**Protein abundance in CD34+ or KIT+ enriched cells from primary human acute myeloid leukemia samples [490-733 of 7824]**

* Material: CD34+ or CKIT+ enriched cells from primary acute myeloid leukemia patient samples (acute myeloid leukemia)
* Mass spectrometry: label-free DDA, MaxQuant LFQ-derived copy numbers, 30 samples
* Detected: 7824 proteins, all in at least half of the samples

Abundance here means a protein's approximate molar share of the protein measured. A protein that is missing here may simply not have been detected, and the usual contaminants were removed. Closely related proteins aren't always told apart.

Rank,Gene,Name,Abundance (ppm),Seen in
490,ELOB,Elongin-B,34,30/30
491,ELAVL1,ELAV-like protein 1,34,30/30
492,MTHFD1,"C-1-tetrahydrofolate synthase, cytoplasmic",34,30/30
493,GRB2,Growth factor receptor-bound protein 2,34,30/30
494,ATP5PB,"ATP synthase peripheral stalk subunit b, mitochondrial",34,30/30
495,SNRPB,Small nuclear ribonucleoprotein-associated proteins B and B',34,30/30
496,UBE2L3,Ubiquitin-conjugating enzyme E2 L3,33,30/30
497,AHNAK,Neuroblast differentiation-associated protein AHNAK,33,30/30
498,TMX1,Thioredoxin-related transmembrane protein 1,33,30/30
499,PSMC2,26S proteasome regulatory subunit 7,33,30/30
500,PSAP,Prosaposin,33,30/30
501,ACLY,ATP-citrate synthase,33,30/30
502,VAPA,Vesicle-associated membrane protein-associated protein A,33,30/30
503,SYNCRIP,Heterogeneous nuclear ribonucleoprotein Q,33,30/30
504,EIF1B,Eukaryotic translation initiation factor 1b,33,30/30
505,GDI1,Rab GDP dissociation inhibitor alpha,33,30/30
506,RPL24,Large ribosomal subunit protein eL24,33,30/30
507,PSMA4,Proteasome subunit alpha type-4,33,30/30
508,SDHB,"Succinate dehydrogenase [ubiquinone] iron-sulfur subunit, mitochondrial",33,30/30
509,AHSA1,Activator of 90 kDa heat shock protein ATPase homolog 1,33,30/30
510,SLIRP,"SRA stem-loop-interacting RNA-binding protein, mitochondrial",33,30/30
511,SND1,Staphylococcal nuclease domain-containing protein 1,32,30/30
512,TPD52L2,Tumor protein D54,32,30/30
513,U2AF2,Splicing factor U2AF 65 kDa subunit,32,30/30
514,ABHD14B,Putative protein-lysine deacylase ABHD14B,32,30/30
515,CLTC,Clathrin heavy chain 1,32,30/30
516,CAPNS1,Calpain small subunit 1,32,30/30
517,MANF,Mesencephalic astrocyte-derived neurotrophic factor,32,30/30
518,YARS1,"Tyrosine--tRNA ligase, cytoplasmic",32,30/30
519,UBE2V1,Ubiquitin-conjugating enzyme E2 variant 1,32,30/30
520,TPM4,Tropomyosin alpha-4 chain,32,30/30
521,LAMTOR5,Ragulator complex protein LAMTOR5,32,30/30
522,ANXA7,Annexin A7,32,30/30
523,RAB1B,Ras-related protein Rab-1B,31,30/30
524,ATP5MK,"ATP synthase F(0) complex subunit k, mitochondrial",31,30/30
525,CACYBP,Calcyclin-binding protein,31,30/30
526,NOP58,Nucleolar protein 58,31,30/30
527,LAP3,Cytosol aminopeptidase,31,30/30
528,PABPC1,Polyadenylate-binding protein 1,31,30/30
529,TWF2,Twinfilin-2,31,30/30
530,HADH,"Hydroxyacyl-coenzyme A dehydrogenase, mitochondrial",31,30/30
531,ATP5F1C,"ATP synthase F(1) complex subunit gamma, mitochondrial",31,30/30
532,NASP,Nuclear autoantigenic sperm protein,31,30/30
533,TPT1,Translationally-controlled tumor protein,31,30/30
534,ZYX,Zyxin,31,30/30
535,VAT1,Synaptic vesicle membrane protein VAT-1 homolog,31,30/30
536,CPT1A,"Carnitine O-palmitoyltransferase 1, liver isoform",31,30/30
537,TMED10,Transmembrane emp24 domain-containing protein 10,31,30/30
538,EDF1,Endothelial differentiation-related factor 1,31,30/30
539,ITGB2,Integrin beta-2,31,30/30
540,SEC22B,Vesicle-trafficking protein SEC22b,31,30/30
541,ALYREF,THO complex subunit 4,30,30/30
542,NAP1L1,Nucleosome assembly protein 1-like 1,30,30/30
543,DCTPP1,dCTP pyrophosphatase 1,30,30/30
544,CNPY2,Protein canopy homolog 2,30,30/30
545,HSPA4,Heat shock 70 kDa protein 4,30,30/30
546,CUTA,Protein CutA,30,30/30
547,SAMHD1,Deoxynucleoside triphosphate triphosphohydrolase SAMHD1,30,30/30
548,LTA4H,Leukotriene A-4 hydrolase,30,30/30
549,CCT6A,T-complex protein 1 subunit zeta,30,30/30
550,ERP44,Endoplasmic reticulum resident protein 44,30,30/30
551,PGM2,Phosphopentomutase,30,30/30
552,GAR1,H/ACA ribonucleoprotein complex subunit 1,30,30/30
553,DNAJC8,DnaJ homolog subfamily C member 8,30,30/30
554,FKBP4,Peptidyl-prolyl cis-trans isomerase FKBP4,30,30/30
555,ADH5,Alcohol dehydrogenase class-3,30,30/30
556,NOP56,Nucleolar protein 56,30,30/30
557,IMPDH2,Inosine-5'-monophosphate dehydrogenase 2,29,30/30
558,EIF4A3,Eukaryotic initiation factor 4A-III,29,30/30
559,BOLA2,BolA-like protein 2,29,30/30
560,EIF1AY,"Eukaryotic translation initiation factor 1A, Y-chromosomal",29,30/30
561,U2AF1,Splicing factor U2AF 35 kDa subunit,29,30/30
562,DLST,"Dihydrolipoyllysine-residue succinyltransferase component of 2-oxoglutarate dehydrogenase complex, mitochondrial",29,30/30
563,CDK6,Cyclin-dependent kinase 6,29,30/30
564,RUVBL2,RuvB-like 2,29,30/30
565,SQOR,"Sulfide:quinone oxidoreductase, mitochondrial",29,30/30
566,MCM6,DNA replication licensing factor MCM6,29,30/30
567,PRKDC,DNA-dependent protein kinase catalytic subunit,29,30/30
568,PSMB3,Proteasome subunit beta type-3,29,30/30
569,PFDN6,Prefoldin subunit 6,28,30/30
570,CNBP,CCHC-type zinc finger nucleic acid binding protein,28,30/30
571,ACADM,"Medium-chain specific acyl-CoA dehydrogenase, mitochondrial",28,30/30
572,MTAP,S-methyl-5'-thioadenosine phosphorylase,28,30/30
573,UBE2K,Ubiquitin-conjugating enzyme E2 K,28,30/30
574,UQCRC1,"Cytochrome b-c1 complex subunit 1, mitochondrial",28,30/30
575,RAB10,Ras-related protein Rab-10,28,30/30
576,PRPF19,Pre-mRNA-processing factor 19,28,30/30
577,GRHPR,Glyoxylate reductase/hydroxypyruvate reductase,28,30/30
578,NHP2,H/ACA ribonucleoprotein complex subunit 2,28,30/30
579,HLA-DRA,"HLA class II histocompatibility antigen, DR alpha chain",28,30/30
580,NUDT5,ADP-sugar pyrophosphatase,28,30/30
581,PDCD6IP,Programmed cell death 6-interacting protein,28,30/30
582,SNRNP70,U1 small nuclear ribonucleoprotein 70 kDa,28,30/30
583,ERLIN1,Erlin-1,28,30/30
584,DDX1,ATP-dependent RNA helicase DDX1,27,30/30
585,YBX3,Y-box-binding protein 3,27,30/30
586,PDLIM1,PDZ and LIM domain protein 1,27,29/30
587,ANXA11,Annexin A11,27,30/30
588,ASAH1,Acid ceramidase,27,30/30
589,PSMC3,26S proteasome regulatory subunit 6A,27,30/30
590,FTH1,Ferritin heavy chain,27,30/30
591,ARHGAP1,Rho GTPase-activating protein 1,27,30/30
592,SNRPB2,U2 small nuclear ribonucleoprotein B'',27,30/30
593,LSM7,U6 snRNA-associated Sm-like protein LSm7,27,30/30
594,ELOC,Elongin-C,27,30/30
595,PDHA1,"Pyruvate dehydrogenase E1 component subunit alpha, somatic form, mitochondrial",27,30/30
596,CAPN1,Calpain-1 catalytic subunit,27,30/30
597,OTUB1,Ubiquitin thioesterase OTUB1,27,30/30
598,LRPPRC,"Leucine-rich PPR motif-containing protein, mitochondrial",27,30/30
599,GLO1,Lactoylglutathione lyase,27,30/30
600,RAB5C,Ras-related protein Rab-5C,27,30/30
601,IMMT,MICOS complex subunit MIC60,27,30/30
602,DLD,"Dihydrolipoyl dehydrogenase, mitochondrial",27,30/30
603,MT-ATP8,ATP synthase F(0) complex subunit 8,27,30/30
604,PDHB,"Pyruvate dehydrogenase E1 component subunit beta, mitochondrial",27,30/30
605,APMAP,Adipocyte plasma membrane-associated protein,27,30/30
606,LSM2,U6 snRNA-associated Sm-like protein LSm2,26,30/30
607,CLTA,Clathrin light chain A,26,30/30
608,CDC37,Hsp90 co-chaperone Cdc37,26,30/30
609,PDCD4,Programmed cell death protein 4,26,30/30
610,MGST2,Microsomal glutathione S-transferase 2,26,30/30
611,FEN1,Flap endonuclease 1,26,30/30
612,BTF3L4,Transcription factor BTF3 homolog 4,26,30/30
613,EIF2S1,Eukaryotic translation initiation factor 2 subunit 1,26,30/30
614,MAT2A,S-adenosylmethionine synthase isoform type-2,26,30/30
615,ACAA2,"3-ketoacyl-CoA thiolase, mitochondrial",26,30/30
616,CHCHD3,MICOS complex subunit MIC19,26,30/30
617,KHDRBS1,"KH domain-containing, RNA-binding, signal transduction-associated protein 1",26,30/30
618,GLRX,Glutaredoxin-1,26,30/30
619,STING1,Stimulator of interferon genes protein,26,30/30
620,ACTN1,Alpha-actinin-1,26,30/30
621,OLA1,Obg-like ATPase 1,26,30/30
622,API5,Apoptosis inhibitor 5,26,30/30
623,LRRC59,Leucine-rich repeat-containing protein 59,26,30/30
624,TXNL1,Thioredoxin-like protein 1,26,30/30
625,MCM5,DNA replication licensing factor MCM5,26,30/30
626,PSMA2,Proteasome subunit alpha type-2,25,30/30
627,GNB2,Guanine nucleotide-binding protein G(I)/G(S)/G(T) subunit beta-2,25,30/30
628,DPY30,Protein dpy-30 homolog,25,30/30
629,TIMM13,Mitochondrial import inner membrane translocase subunit Tim13,25,30/30
630,MLEC,Malectin,25,30/30
631,ADA,Adenosine deaminase,25,30/30
632,ESYT1,Extended synaptotagmin-1,25,30/30
633,SNRPA1,U2 small nuclear ribonucleoprotein A',25,30/30
634,DDX39B,Spliceosome RNA helicase DDX39B,25,30/30
635,ETHE1,"Persulfide dioxygenase ETHE1, mitochondrial",25,30/30
636,RPL21,Large ribosomal subunit protein eL21,25,30/30
637,NDUFA13,NADH dehydrogenase [ubiquinone] 1 alpha subcomplex subunit 13,25,30/30
638,PSMD11,26S proteasome non-ATPase regulatory subunit 11,25,30/30
639,ATP6V1B2,"V-type proton ATPase subunit B, brain isoform",24,30/30
640,IDH3A,"Isocitrate dehydrogenase [NAD] subunit alpha, mitochondrial",24,30/30
641,NDUFB10,NADH dehydrogenase [ubiquinone] 1 beta subcomplex subunit 10,24,30/30
642,EIF2S2,Eukaryotic translation initiation factor 2 subunit 2,24,30/30
643,USP5,Ubiquitin carboxyl-terminal hydrolase 5,24,30/30
644,DCTN2,Dynactin subunit 2,24,30/30
645,UBE2M,NEDD8-conjugating enzyme Ubc12,24,30/30
646,MCM4,DNA replication licensing factor MCM4,24,30/30
647,MYCBP,c-Myc-binding protein,24,30/30
648,NDUFS3,"NADH dehydrogenase [ubiquinone] iron-sulfur protein 3, mitochondrial",24,30/30
649,SELENOH,Selenoprotein H,24,30/30
650,DCK,Deoxycytidine kinase,24,30/30
651,SAP18,Histone deacetylase complex subunit SAP18,24,30/30
652,EIF3G,Eukaryotic translation initiation factor 3 subunit G,24,30/30
653,CYCS,Cytochrome c,23,30/30
654,DTYMK,Thymidylate kinase,23,30/30
655,MCM7,DNA replication licensing factor MCM7,23,30/30
656,DDAH2,Putative hydrolase DDAH2,23,30/30
657,CTSZ,Cathepsin Z,23,30/30
658,TFAM,"Transcription factor A, mitochondrial",23,30/30
659,CIRBP,Cold-inducible RNA-binding protein,23,30/30
660,RNASET2,Ribonuclease T2,23,30/30
661,RNASE3,Eosinophil cationic protein,23,29/30
662,RAB2A,Ras-related protein Rab-2A,23,30/30
663,PSMB2,Proteasome subunit beta type-2,23,30/30
664,STX7,Syntaxin-7,23,30/30
665,SEPTIN7,Septin-7,23,30/30
666,NSFL1C,NSFL1 cofactor p47,23,30/30
667,CZIB,CXXC motif containing zinc binding protein,23,30/30
668,SNRPE,Small nuclear ribonucleoprotein E,23,30/30
669,SDHA,"Succinate dehydrogenase [ubiquinone] flavoprotein subunit, mitochondrial",23,30/30
670,DHX15,ATP-dependent RNA helicase DHX15,23,30/30
671,ACP1,Low molecular weight phosphotyrosine protein phosphatase,23,30/30
672,NNT,"NAD(P) transhydrogenase, mitochondrial",23,30/30
673,VCL,Vinculin,23,30/30
674,SPN,Leukosialin,23,30/30
675,RAB5A,Ras-related protein Rab-5A,23,30/30
676,SEPTIN2,Septin-2,23,30/30
677,EIF6,Eukaryotic translation initiation factor 6,23,30/30
678,CBX5,Chromobox protein homolog 5,23,30/30
679,HINT2,Adenosine 5'-monophosphoramidase HINT2,23,30/30
680,ATP6V1A,V-type proton ATPase catalytic subunit A,22,30/30
681,HEBP1,Heme-binding protein 1,22,30/30
682,PSMB9,Proteasome subunit beta type-9,22,30/30
683,H1-0,Histone H1.0,22,30/30
684,DKC1,H/ACA ribonucleoprotein complex subunit DKC1,22,30/30
685,RNASEH2C,Ribonuclease H2 subunit C,22,30/30
686,SF3B2,Splicing factor 3B subunit 2,22,30/30
687,NDUFV2,"NADH dehydrogenase [ubiquinone] flavoprotein 2, mitochondrial",22,30/30
688,DYNLRB1,Dynein light chain roadblock-type 1,22,30/30
689,PAXX,Protein PAXX,22,30/30
690,RNASE2,Non-secretory ribonuclease,22,30/30
691,LUC7L2,Putative RNA-binding protein Luc7-like 2,22,30/30
692,PABPN1,Polyadenylate-binding protein 2,22,30/30
693,ATP5MJ,"ATP synthase F(0) complex subunit j, mitochondrial",22,30/30
694,NAPA,Alpha-soluble NSF attachment protein,22,30/30
695,DSTN,Destrin,22,30/30
696,SF3B5,Splicing factor 3B subunit 5,22,30/30
697,UBE2D3,Ubiquitin-conjugating enzyme E2 D3,22,30/30
698,SNRPD1,Small nuclear ribonucleoprotein Sm D1,22,30/30
699,LAMP1,Lysosome-associated membrane glycoprotein 1,22,30/30
700,FKBP3,Peptidyl-prolyl cis-trans isomerase FKBP3,22,30/30
701,SCCPDH,Saccharopine dehydrogenase-like oxidoreductase,22,30/30
702,SFXN3,Sideroflexin-3,22,30/30
703,EIF3J,Eukaryotic translation initiation factor 3 subunit J,22,30/30
704,NDUFA5,NADH dehydrogenase [ubiquinone] 1 alpha subcomplex subunit 5,22,30/30
705,GGH,Gamma-glutamyl hydrolase,22,30/30
706,PSMD13,26S proteasome non-ATPase regulatory subunit 13,21,30/30
707,DBNL,Drebrin-like protein,21,30/30
708,UBE2V2,Ubiquitin-conjugating enzyme E2 variant 2,21,30/30
709,CA2,Carbonic anhydrase 2,21,29/30
710,SAE1,SUMO-activating enzyme subunit 1,21,30/30
711,SHMT2,"Serine hydroxymethyltransferase, mitochondrial",21,30/30
712,ATOX1,Copper transport protein ATOX1,21,30/30
713,IQGAP1,Ras GTPase-activating-like protein IQGAP1,21,30/30
714,RPA1,Replication protein A 70 kDa DNA-binding subunit,21,30/30
715,CSE1L,Exportin-2,21,30/30
716,PFDN2,Prefoldin subunit 2,21,30/30
717,LAMTOR1,Ragulator complex protein LAMTOR1,21,30/30
718,KCNAB2,Voltage-gated potassium channel subunit beta-2,21,30/30
719,MTDH,Protein LYRIC,21,30/30
720,UGP2,UTP--glucose-1-phosphate uridylyltransferase,21,30/30
721,RTCB,RNA-splicing ligase RtcB homolog,21,30/30
722,RPL29,Large ribosomal subunit protein eL29,21,30/30
723,VASP,Vasodilator-stimulated phosphoprotein,21,30/30
724,TMT1A,Thiol S-methyltransferase TMT1A,21,30/30
725,SUMO1,Small ubiquitin-related modifier 1,21,30/30
726,SF3B3,Splicing factor 3B subunit 3,21,30/30
727,SNRPF,Small nuclear ribonucleoprotein F,21,30/30
728,RNPEP,Aminopeptidase B,20,30/30
729,CD74,HLA class II histocompatibility antigen gamma chain,20,30/30
730,RPL37A,Large ribosomal subunit protein eL43,20,30/30
731,SLC25A24,Mitochondrial adenyl nucleotide antiporter SLC25A24,20,30/30
732,DENR,Density-regulated protein,20,30/30
733,TIMM10,Mitochondrial import inner membrane translocase subunit Tim10,20,30/30